**Sult2b1 (Sulfotransferase 2B1), Mus musculus**

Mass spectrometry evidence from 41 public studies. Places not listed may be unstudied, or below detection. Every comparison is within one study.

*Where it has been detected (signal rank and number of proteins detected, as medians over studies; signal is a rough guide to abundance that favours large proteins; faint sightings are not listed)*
- paw skin: rank 1000 of 6900 (2 studies)
- small intestine: rank 1200 of 6000 (2 studies, 1200 to 1300)
- ileum: rank 1100 of 3800 (2 studies, 1000 to 1100)
- back skin: rank 1200 of 3600 (1 study)
- skin: rank 1700 of 5500 (2 studies, 1500 to 1900)
- intestine: rank 1500 of 4500 (3 studies, 1500 to 2100)
- small intestine epithelium: rank 1800 of 4200 (2 studies, 1700 to 1900)
- jejunum: rank 1900 of 4500 (4 studies, 640 to 3400)
- forepaw: rank 1700 of 3500 (1 study)
- distal colon: rank 2400 of 6000 (1 study)
- iKras PDAC cells: rank 2300 of 5100 (1 study)
- saliva: rank 1700 of 2700 (1 study)
- stomach: rank 2900 of 7700 (3 studies, 2800 to 3700)
- MIN6 cells: rank 3200 of 8300 (1 study)
- proximal colon: rank 2700 of 5900 (1 study)
- cecum: rank 2400 of 4200 (1 study)
- colon epithelial cells: rank 3100 of 6800 (3 studies, 2900 to 5100)
- pancreatic cancer cells: rank 4100 of 7100 (1 study)
- pancreatic islets: rank 4600 of 8500 (2 studies, 3600 to 5600)
- colon: rank 4900 of 8800 (3 studies, 3000 to 5300)
- small cell lung cancer cells: rank 3900 of 5700 (1 study)
- intestinal epithelial cells: rank 4600 of 7300 (1 study)
- large intestine: rank 4800 of 7300 (1 study)

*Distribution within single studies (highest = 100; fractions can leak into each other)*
- small intestine 100, stomach 24, large intestine 18
- paw skin 100

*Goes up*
- mini-gut organoids grown from mouse Lgr5+ intestinal stem cells in Matrigel | differentiated enterocyte-like state (Wnt inhibition with IWP-2) vs crypt-like state (Wnt stimulation with CHIR99021) | 6.8-fold (n=3)
- mini-gut organoids grown in Matrigel from mouse Lgr5+ intestinal stem cells | differentiated (Wnt inhibition, IWP-2) vs crypt-like (Wnt stimulation, CHIR99021) | 6.8-fold (n=3)
- cultured mouse keratinocytes co-cultured with dermal fibroblasts | Foxn1 overexpression vs GFP control, both in normoxia | 1.9-fold
- cultured mouse keratinocytes co-cultured with dermal fibroblasts | Foxn1 overexpression vs GFP control, both in hypoxia | 1.9-fold
- back skin of adult mice | imiquimod with vehicle gel vs vehicle gel only | 2.1-fold (n=6)

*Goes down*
- mouse CD8 T cells activated and expanded in culture for 8 days | SGC-0946 vs DMSO | 2.4-fold (n=4)
- EpCAM+ colonic epithelial cells sorted from distal colon of C57BL/6 mice | wild-type C. rodentium-attached cells (6 dpi) vs uninfected | 5.5-fold (n=3)
- EpCAM+ colonic epithelial cells sorted from distal colon of C57BL/6 mice | CRM12 C. rodentium-attached cells (6 dpi) vs uninfected | 4.6-fold (n=3)
- distal colon of mice | treated vs untreated | 1.7-fold (n=8)
- mouse embryonic fibroblasts and early iPSC colonies during reprogramming with Yamanaka factors | CYLD-deficient vs wild-type, day 4 of reprogramming | quantified only in WT day 4 (n=3)
- intestinal epithelial cells isolated from the colon of mice | wild-type Citrobacter rodentium infection vs uninfected | 2.2-fold (n=2)
- mouse MIN6 pancreatic beta-cells | Tmed6 knockdown vs control | 1.5-fold (n=4)
- proximal colon of mice | treated vs untreated | 1.6-fold (n=8)

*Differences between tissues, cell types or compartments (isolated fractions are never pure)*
- Mus musculus | Lgr5-high cells vs Lgr5-low cells | 4.5-fold lower (n=12)

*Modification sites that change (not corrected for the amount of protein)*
- Y254 phosphotyrosine (O35400): mouse NMuMG mammary epithelial cells stably expressing the indicated construct | Fgfr2 lacking exon 18 vs full-length Fgfr2 | 16-fold lower (n=3)